== Mrpl47 (Large ribosomal subunit protein uL29m), Mus musculus [Q8K2Y7] ==

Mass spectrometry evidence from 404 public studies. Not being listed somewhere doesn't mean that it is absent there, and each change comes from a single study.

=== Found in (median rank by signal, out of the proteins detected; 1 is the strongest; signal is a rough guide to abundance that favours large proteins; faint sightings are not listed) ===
intestinal organoids — #950 of 5300 (2 studies, 200 to 1700)
intestinal epithelial cells — #1300 of 7300 (1 study)
primary neurons — #1500 of 9200 (1 study)
cardiomyocytes — #1200 of 5800 (2 studies)
quadriceps muscle — #1100 of 4000 (1 study)
right ventricle — #1200 of 4900 (3 studies, 1100 to 1700)
left ventricle — #1200 of 4800 (5 studies, 840 to 1400)
blood myeloid cells — #1400 of 6000 (1 study)
kidney tubules — #1400 of 6100 (2 studies, 1300 to 1500)
hepatoma cells — #1700 of 8600 (1 study)
Neuro-2a cells — #1600 of 6900 (3 studies, 1500 to 1700)
iKras PDAC cells — #1400 of 5100 (1 study)
mast cells — #1600 of 6600 (1 study)
hepatocytes — #1600 of 6600 (3 studies, 880 to 2600)
LLC cells — #1500 of 5500 (1 study)
diaphragm — #1600 of 6100 (1 study)
adipose tissue — #1700 of 6500 (1 study)
mIMCD-3 cells — #1500 of 5100 (2 studies)
colon epithelium (Mus musculus with Citrobacter rodentium) — #1800 of 6300 (1 study)
left atrium — #1600 of 5300 (2 studies, 1100 to 2200)
cardiac outflow tract — #1800 of 6200 (1 study)
heart left ventricle — #1600 of 4600 (4 studies, 1400 to 2700)
J774A.1 cells — #1800 of 5900 (1 study)
B16 cells — #1800 of 5600 (1 study)
brown adipose tissue — #1700 of 4700 (8 studies, middle half 1500 to 2100)
primary myoblasts — #1800 of 5000 (2 studies, 1700 to 1800)
muscle stem cells — #2100 of 6900 (1 study)
right atrium — #1900 of 5500 (2 studies, 1200 to 2600)
tibialis anterior muscle — #1400 of 3000 (1 study)
somites — #2300 of 7500 (1 study)
pancreas — #2300 of 7400 (2 studies, 1800 to 2700)
small intestine — #2000 of 6000 (2 studies, 2000 to 2100)
heart — #1700 of 4200 (26 studies, middle half 1400 to 1900)
pancreatic cancer cells — #2300 of 7100 (1 study)
soleus muscle — #1900 of 4900 (4 studies, 1200 to 3100)
intestinal crypts — #1700 of 4100 (1 study)
mini-oocytes — #2100 of 6000 (1 study)
GT1-7 cells — #1800 of 4200 (1 study)
C2C12 cells — #2100 of 6100 (2 studies, 2000 to 2200)
pluripotent stem cells — #2300 of 7000 (1 study)
jejunum — #2300 of 6700 (2 studies, 2200 to 2300)
anterior presomitic mesoderm — #2400 of 7500 (1 study)
colon epithelial cells — #2100 of 5800 (4 studies, 1400 to 3400)
hematopoietic progenitor cells — #2300 of 6600 (1 study)
large intestine — #2400 of 7300 (1 study)
kidney — #2200 of 5800 (18 studies, middle half 1900 to 2500)
IMG microglial cells — #2500 of 7700 (2 studies, 2500 to 2600)
small intestine epithelium — #1900 of 4200 (2 studies, 1600 to 2100)
skeletal muscle fibers — #1300 of 1800 (1 study)
CD8+ T cells — #2400 of 6700 (11 studies, middle half 2100 to 3200)
Hoxb8-derived macrophages — #2100 of 5100 (2 studies, 1800 to 2400)
lymph node T cells — #2500 of 7000 (1 study)
neural stem cells — #2400 of 6500 (2 studies, 2100 to 2800)
immortalized bone marrow-derived macrophages — #2100 of 4800 (4 studies, 1800 to 2800)
posterior presomitic mesoderm — #2600 of 7400 (1 study)
AML12 cells — #2400 of 5800 (2 studies, 2300 to 2400)
CGR8 cells — #2400 of 6000 (1 study)
neuroblastoma tumor — #2800 of 8200 (2 studies, 2000 to 3700)
cancer-associated fibroblasts — #2300 of 5500 (1 study)
Th2 cells — #2600 of 7200 (2 studies, 2400 to 2900)
lung adenocarcinoma cells — #2300 of 5500 (1 study)
spinal cord stem cell cultures — #2200 of 4900 (1 study)
cortical neurons — #2400 of 6000 (5 studies, 1200 to 3800)
ovary — #2800 of 7900 (1 study)
Y1 cells — #1900 of 3400 (1 study)
colon — #2900 of 8200 (4 studies, 2000 to 3200)
muscle satellite cells — #1700 of 2700 (1 study)
peritoneal mast cells — #2300 of 4700 (1 study)
thymus — #2900 of 7800 (3 studies, 2100 to 3700)
lung fibroblasts — #2800 of 7100 (1 study)
stomach — #2900 of 7700 (3 studies, 2800 to 3000)
pancreatic epithelial cells — #2500 of 5400 (1 study)
muscle-tendon junction — #2000 of 3400 (1 study)
podocytes — #2900 of 7400 (1 study)
liver — #2500 of 5300 (60 studies, middle half 2100 to 2900)
NSC-34 cells — #2700 of 6300 (1 study)
RAW264.7 cells — #2500 of 5300 (3 studies, 2000 to 2800)
CD4+ T cells — #2900 of 7100 (5 studies, 2500 to 4000)
tenocytes — #2800 of 6200 (1 study)
kidney medullary cells — #2300 of 4200 (1 study)
BV-2 cells — #2800 of 6200 (3 studies, 2600 to 3000)
primary hepatocytes — #2500 of 4900 (2 studies, 1700 to 3200)
B16-F10 cells — #3000 of 7400 (1 study)
kidney glomerulus — #3300 of 8800 (1 study)
embryonic stem cells — #2500 of 5000 (24 studies, middle half 2100 to 3000)
glomerulus — #2600 of 5300 (2 studies)
gastrocnemius muscle — #2200 of 3800 (4 studies, 1400 to 3200)
blood progenitor cells — #3300 of 8300 (1 study)
testis — #3400 of 8400 (3 studies, 2700 to 4400)
osteoclasts — #2200 of 3400 (1 study)
bone marrow inflammatory monocytes — #3000 of 6700 (1 study)
midbrain — #2600 of 5100 (1 study)
MutuDC cells — #3000 of 6400 (1 study)
T cells — #3100 of 6800 (2 studies, 3000 to 3200)
intestine — #3300 of 7800 (2 studies, 2900 to 3800)
embryo — #2800 of 5700 (1 study)
NIH-3T3 cells — #2800 of 5500 (2 studies, 2700 to 2900)
fibroblasts — #3000 of 6400 (2 studies, 2700 to 3300)
LM3 cells — #2900 of 5800 (1 study)
bEnd.3 cells — #2800 of 5300 (2 studies, 2700 to 2800)
cultured hippocampal neurons — #2500 of 4400 (1 study)
BMA3.1A7 cells — #2800 of 5500 (1 study)
colon (Mus musculus with Citrobacter rodentium) — #2600 of 4700 (1 study)
Hepa 1-6 cells — #3000 of 6100 (2 studies)
skeletal muscle — #2400 of 3800 (7 studies, 1500 to 2700)
hippocampal neurons — #3300 of 7300 (2 studies, 2300 to 4200)
embryonic fibroblasts — #3100 of 6600 (16 studies, middle half 1800 to 3400)
reprogrammed hepatocytes — #2400 of 3800 (1 study)
spermatogonia — #3000 of 5900 (2 studies, 2100 to 3800)
spleen — #3500 of 8100 (7 studies, 3000 to 4100)
macrophages — #2900 of 5500 (2 studies, 2700 to 3000)
brain endothelial cells — #3400 of 7200 (1 study)
dorsal root ganglion — #3500 of 7900 (3 studies, 2000 to 3800)
cytotoxic T cells — #3200 of 6400 (4 studies, 900 to 3300)
N9 microglia — #3200 of 6300 (1 study)
glomeruli — #3900 of 9700 (1 study)
full-grown oocytes — #2600 of 4200 (1 study)
gastric epithelial cells — #2600 of 4400 (1 study)
small cell lung cancer cells — #3000 of 5700 (1 study)
cerebellum — #3200 of 6500 (4 studies, 2500 to 4000)
spinal cord neural stem cells — #2900 of 5400 (1 study)
preosteoclasts — #3000 of 5600 (1 study)
gastruloids — #2900 of 5000 (1 study)
activated B cells — #3600 of 7800 (2 studies, 2900 to 4200)
head — #3100 of 5800 (1 study)
activated splenocytes — #2900 of 5000 (1 study)
MIN6 cells — #3800 of 8300 (1 study)
B cells — #3400 of 7000 (2 studies, 3000 to 3900)
Ba/F3 cells — #3000 of 5300 (2 studies, 3000 to 3100)
neocortex — #3000 of 5100 (1 study)
hippocampus — #3300 of 6000 (13 studies, middle half 2900 to 3600)
epididymal white adipose tissue — #2900 of 4800 (1 study)
paw skin — #3600 of 6900 (2 studies, 3400 to 3700)
γδT17 cells — #3300 of 6100 (1 study)
prefrontal cortex — #3400 of 6300 (2 studies, 3200 to 3700)
brain — #3600 of 6800 (16 studies, middle half 3400 to 4100)
spleen B cells — #3400 of 5900 (2 studies, 3100 to 3600)
immortalized macrophages — #3100 of 4900 (1 study)
pancreatic cancer organoids — #3100 of 5100 (1 study)
cerebral cortex — #3700 of 7000 (5 studies, 3100 to 4600)
pancreatic islets — #4100 of 8400 (3 studies, 3700 to 4100)
lung tumor — #3300 of 5500 (1 study)
bone marrow — #3900 of 7600 (2 studies, 3300 to 4600)
E0771 cells — #3500 of 6000 (1 study)
bone marrow-derived macrophages — #3600 of 6300 (5 studies, 2700 to 4000)
Hoxb8 progenitor cells — #3100 of 4800 (1 study)
preCFU-E bone marrow progenitors — #3000 of 4400 (1 study)
gonadal white adipocytes — #4000 of 7600 (1 study)
naive CD4+ T cells — #3100 of 4500 (1 study)
ML-1 cells — #3900 of 7100 (1 study)
MII oocytes — #3400 of 5200 (2 studies, 3200 to 3500)
gonadal adipose tissue — #3800 of 6400 (1 study)
spermatocytes — #3900 of 7000 (1 study)
splenic red pulp macrophages — #3800 of 6400 (1 study)
liver-recruited macrophages — #3200 of 4600 (1 study)
retinal progenitor cells — #3300 of 4700 (1 study)
MEF cells — #3400 of 5100 (1 study)
late 2-cell embryo — #3500 of 5200 (2 studies, 3300 to 3600)
late 1-cell embryo — #3500 of 5200 (2 studies, 3400 to 3600)
distal colon — #3700 of 6000 (1 study)
proximal colon — #3700 of 5900 (1 study)
peritoneal macrophages — #4000 of 6800 (1 study)
hypothalamus — #4000 of 6700 (4 studies, 2300 to 4200)
round spermatids — #4100 of 7000 (1 study)
subcutaneous adipose tissue — #4600 of 8700 (1 study)
striatum — #4100 of 6700 (4 studies, 2500 to 5000)
retina — #4000 of 6100 (3 studies, 3100 to 4800)
embryo head — #4400 of 7400 (1 study)
cultured microglia — #4300 of 7000 (1 study)
ileum — #4000 of 6100 (1 study)
thoracic aorta — #4600 of 7900 (1 study)
visceral adipose tissue — #4800 of 8700 (1 study)
microglia — #4100 of 6200 (2 studies, 1500 to 6700)
subcutaneous white adipose tissue — #4100 of 6100 (1 study)
lung — #4700 of 8200 (4 studies, 1900 to 5000)
cortical astrocytes — #4400 of 6500 (1 study)
sciatic nerve — #4700 of 7100 (2 studies)
thalamus — #5300 of 8800 (1 study)
spinal cord macrophages — #5200 of 8400 (1 study)
forebrain — #5200 of 7600 (1 study)

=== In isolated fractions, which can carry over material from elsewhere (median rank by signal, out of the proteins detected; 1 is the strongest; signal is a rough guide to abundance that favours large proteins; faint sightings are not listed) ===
heart, mitochondria — #380 of 2200 (2 studies, 280 to 470)
brown adipocytes, mitochondria — #470 of 3200 (1 study)
brown adipose tissue, mitochondria — #560 of 4300 (1 study)
neocortex, 80S ribosomes — #510 of 2200 (1 study)
mesothelial cells, membranes — #1000 of 6000 (1 study)
heart, membranes — #790 of 2700 (1 study)
small intestinal epithelial cells, membranes — #1300 of 6400 (1 study)
hepatic stellate cells, membranes — #1100 of 3900 (1 study)
bone marrow, membranes — #2500 of 8500 (1 study)

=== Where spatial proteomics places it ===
mitochondrion — cortical neurons, primary neurons, liver, E14TG2a cells

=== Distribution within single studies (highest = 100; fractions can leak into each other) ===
left ventricle 100, right ventricle 68, left atrium 44, right atrium 32
kidney 100, lung 37, thymus 32, spleen 17
blastocyst 100, 8-cell embryo 45, late 1-cell embryo 31, morula 28, down to late 2-cell embryo 25
BV-2 cells 100, cultured microglia 31, microglia 10
heart 100, small intestine 53, kidney 51, large intestine 45, down to lung 12
fractions of 4T1 cells: motile vesicles 100, blebbisomes 65, 2800 g pellet 16, large extracellular vesicles 5, down to small extracellular vesicles 1

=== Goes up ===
LPS + IL-4 stimulation vs naive, in primary B cells from mouse lymph nodes, activated in culture: 2.2x (n=3)
activated vs naive, in primary B cells from mouse lymph nodes: 2x (n=3)
LPS and IL-4 (24 h) vs naive, in CD19+ B cells sorted from lymph nodes of adult C57BL/6 mice: 1.6x (n=3)
anti-IgM (40 h) vs naive, in B cells purified from lymph nodes of adult C57BL/6 mice: 1.6x (n=3)
anti-IgM + anti-CD40 (40 h) vs naive, in B cells purified from lymph nodes of adult C57BL/6 mice: 1.8x (n=3)
anti-IgM + anti-CD40 + IL-4 (40 h) vs naive, in B cells purified from lymph nodes of adult C57BL/6 mice: 1.7x (n=3)
anti-IgM + IL-4 (40 h) vs naive, in B cells purified from lymph nodes of adult C57BL/6 mice: 1.7x (n=3)
CD3/CD28 stimulation for 48 h vs not stimulated, Foxk1 knockout, in CD8+ T cells from wild-type mice: 1.8x (n=4)
Cstb knockout vs wild type, in cerebellar synaptosomes of postnatal day 14 mice: 1.7x (n=5)
CYLD-deficient vs wild-type, day 4 of reprogramming, in mouse embryonic fibroblasts and early iPSC colonies during reprogramming with Yamanaka factors: 1.7x (n=3)
Clpp knockout vs control, both with non-targeting siRNA, in immortalized mouse embryonic fibroblasts: 1.5x (n=3)
Lonp1 siRNA knockdown (48 h) vs non-targeting siRNA, in immortalized mouse embryonic fibroblasts: 1.6x (n=3)
Clpp knockout plus Lonp1 knockdown vs control, in immortalized mouse embryonic fibroblasts: 1.9x (n=3)
CLPP siRNA vs control, both treated with 1.5 mM IMT for 48 h, in mouse embryonic fibroblasts: 1.6x (n=4)
COX10 knockout vs wild type, in gastrocnemius muscle of adult male mice: 2.7x (n=3)
cardiac-specific Cox10 knockout vs wild type, in heart of young mice: 1.3x (n=5)
Lrpprc knockout vs control, in Percoll-purified mitochondria from hearts of mice: 2.1x (n=3)
LPS (6 h) vs untreated, in immortalized mouse macrophages (wild type): 1.7x (n=3)
4 weeks vs 1 week of age, in kidney of C57BL/6J mice: 1.5x (n=10)
liver-specific Lonp1 knockout vs wild type, in liver of mice: 1.8x (n=3)
4F mini-oocytes (day 21) vs in vivo fully grown oocytes, in oocyte-like cells (mini-oocytes) induced in culture from mouse embryonic stem cells vs fully grown oocytes collected from ovaries of mice: 2.1x (n=3)
8F mini-oocytes (day 21) vs in vivo fully grown oocytes, in oocyte-like cells (mini-oocytes) induced in culture from mouse embryonic stem cells vs fully grown oocytes collected from ovaries of mice: 2.1x (n=3)
24 h 2D culture of primary hepatocytes vs whole liver, in primary hepatocytes isolated from liver of adult male C57BL/6NTac mice and 2D-cultured vs liver of adult male C57BL/6NTac mice: quantified only in Cultured 24 h (n=8)
cold (5 °C) vs thermoneutral (30 °C), 3 weeks, in subcutaneous white adipose tissue of male C57BL/6J mice: 2.6x (n=5)
5% protein vs 20% protein diet, both high-carbohydrate, wild type, in white adipose tissue of mice: 2.4x (n=4)

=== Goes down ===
rapamycin vs no rapamycin, both with anti-IgM + anti-CD40 + IL-4, in primary B cells from mouse lymph nodes, activated in culture: 1.7x (n=3)
high-fat diet vs normal chow diet, in interscapular brown adipose tissue of mice: 1.4x (n=4)
Usp30 knockout vs wild type, IL-2 maintained, in in vitro activated cytotoxic T lymphocytes from mouse, maintained in IL-2: 4.2x (n=4)
Usp30 knockout vs wild type, both restimulated with anti-CD3 for 4.5 h, in in vitro activated cytotoxic T lymphocytes from mouse, maintained in IL-2: 4.4x (n=4)
Usp30 knockout vs wild type, both restimulated with anti-CD3 for 4.5 h plus cycloheximide, in in vitro activated cytotoxic T lymphocytes from mouse, maintained in IL-2: 6.8x (n=4)
1.5 mM IMT (48 h) vs untreated control, in mouse embryonic fibroblasts: 5.5x (n=4)
50 nM rapamycin (40 h) vs DMSO in Elp3 knockout cells, in mouse EPP2 pancreatic cancer cells with doxycycline-induced Cas9: 2.4x (n=5)
Ssbp1 knockout vs control, in ultrapure mitochondria isolated from hearts of 17-week-old mice: 1.4x (n=5)
heterozygous Chchd10 mutant knock-in vs wild type, in heart tissue of mice: 1.6x (n=4)
Polrmt knockout vs control, in Percoll-purified mitochondria from hearts of mice: 3.9x (n=9)
Tfam knockout vs control, in Percoll-purified mitochondria from hearts of mice: 3.5x (n=2)
Twnk knockout vs control, in Percoll-purified mitochondria from hearts of mice: 2x (n=3)
Rbm20 P635L knock-in vs wild type, in NP-40 soluble fraction of left ventricles of 14-17 week old mice: 1.3x (n=6)
Rbm20 R636Q knock-in vs wild type, in NP-40 soluble fraction of left ventricles of 14-17 week old mice: 1.3x (n=6)
cardiomyocyte Rhot1/2 knockout vs control, at 4 weeks of age, in left ventricular heart tissue of mice with cardiomyocyte-selective Rhot1/2 deletion or controls: 1.4x (n=6)
Pam3CSK4 (100 ng/mL, 6 h) vs untreated, in immortalized bone-marrow-derived macrophages from mice: quantified only in Untreated (n=3)
Pam3CSK4 priming then transfected Kdo2-lipid A vs untreated, in immortalized bone-marrow-derived macrophages from mice: quantified only in Untreated (n=3)
Pam3CSK4 priming then transfected lipid IVa vs untreated, in immortalized bone-marrow-derived macrophages from mice: quantified only in Untreated (n=3)
unilateral ureteral obstruction vs sham operation, in kidney of adult mice: quantified only in Sham (n=5)
IMT vs vehicle, both on a chow diet, in ultrapure mitochondria isolated from liver of adult male C57BL/6N mice on a chow diet: 4.6x (n=3)
IMT vs vehicle, both on a high-fat diet, in ultrapure mitochondria isolated from liver of adult male C57BL/6N mice on a high-fat diet: 6x (n=3)
postnatal day 15 vs day 10, in oocytes isolated from mouse ovaries: 1.9x (n=6)
Pkp2 conditional knockout vs control, in right ventricle of mice: 1.4x (n=5)
CAG-TFAM overexpression vs control, in skeletal muscle of C57BL/6N mice: 2.6x (n=4)

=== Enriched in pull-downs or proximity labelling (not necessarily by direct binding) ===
UV cross-linked vs non-cross-linked, wild type, in RNA-bound peptides from brain cells of 12-week-old wild-type and R6/2 Huntington's disease model mice: quantified only in WT UV (n=5)
UV cross-linked vs non-cross-linked, R6/2 model, in RNA-bound peptides from brain cells of 12-week-old wild-type and R6/2 Huntington's disease model mice: quantified only in HD UV (n=5)
HA ribosome pull-down vs control without HA, after transverse aortic constriction, in TRAP eluates from hearts of RiboTag mice: 2.3x (n=4)

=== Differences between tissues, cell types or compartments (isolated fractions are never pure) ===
MoVes vs small EVs, in extracellular vesicles from mouse 4T1 breast cancer cells: 98x higher (n=3)
MoVes vs large EVs, in extracellular vesicles from mouse 4T1 breast cancer cells: 15x higher (n=3)
kidney vs brain, in Mus musculus: 1.6x higher (n=2)
left atrium vs left ventricle, in heart tissue of mice: 2.3x lower (n=3)
liver vs brain, in Mus musculus: 1.5x higher (n=2)
lung vs kidney, in Mus musculus: 3.1x lower (n=3)
lung vs liver, ZT10, in Mus musculus nuclear extract: 4.6x lower (n=3)
right atrium vs right ventricle, in heart tissue of mice: 2.2x lower (n=3)
epithelial cell-enriched fraction vs whole jejunum tissue, in Mus musculus: 1.5x higher (n=9)
thymus vs spleen, in Mus musculus: 1.6x higher (n=3)